Secretion protein HlyD family protein (ZMO0801), Zymomonas mobilis

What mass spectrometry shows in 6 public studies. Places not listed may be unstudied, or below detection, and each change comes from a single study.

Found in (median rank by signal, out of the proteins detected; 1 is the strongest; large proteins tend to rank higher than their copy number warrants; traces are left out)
- cultured cells [rank 900 of 1500 (6 studies, 670 to 950)]

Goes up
- cellobiose-adapted growth vs glucose growth — cell pellets of Zymomonas mobilis ZM4 expressing Caulobacter crescentus glycosyl hydrolase GH3 — 2.8x (n=3)
- sucrose-adapted growth vs glucose growth — cell pellets of Zymomonas mobilis ZM4 expressing Caulobacter crescentus glycosyl hydrolase GH3 — 2.5x (n=3)
- cellobiose-adapted growth vs glucose growth — extracellular fraction (culture supernatant) of Zymomonas mobilis ZM4 expressing Caulobacter crescentus glycosyl hydrolase GH3 — 5.6x (n=3)
- sucrose-adapted growth vs glucose growth — extracellular fraction (culture supernatant) of Zymomonas mobilis ZM4 expressing Caulobacter crescentus glycosyl hydrolase GH3 — 2.8x (n=3)
- 0.3 M ethanol vs untreated minimal medium — Zymomonas mobilis ZM4 cultures grown anaerobically — 1.7x (n=3)
- 0.6 M ethanol vs untreated minimal medium — Zymomonas mobilis ZM4 cultures grown anaerobically — 1.6x (n=3)
- 0.8 M ethanol vs untreated minimal medium — Zymomonas mobilis ZM4 cultures grown anaerobically — 1.5x (n=3)
- 0.1 M isobutanol vs untreated minimal medium — Zymomonas mobilis ZM4 cultures grown anaerobically — 2.3x (n=4)
- 0.15 M isobutanol vs untreated minimal medium — Zymomonas mobilis ZM4 cultures grown anaerobically — 2.2x (n=4)

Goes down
- oxygen exposure for 120 min vs anaerobic time zero — Zymomonas mobilis ZM4 cultures in minimal glucose medium — 1.6x (n=3)
- aerobic vs anaerobic growth, rich medium, growth phase — Zymomonas mobilis ZM4 cells grown in rich medium with glucose — 3x (n=3)
- aerobic vs anaerobic growth, rich medium, stationary phase — Zymomonas mobilis ZM4 cells grown in rich medium with glucose — 7.1x (n=3)
- 50% hydrolysate vs minimal medium — Zymomonas mobilis ZM4 cultures grown anaerobically — 2.1x (n=3)
- 100% hydrolysate vs minimal medium — Zymomonas mobilis ZM4 cultures grown anaerobically — 8.1x (n=3)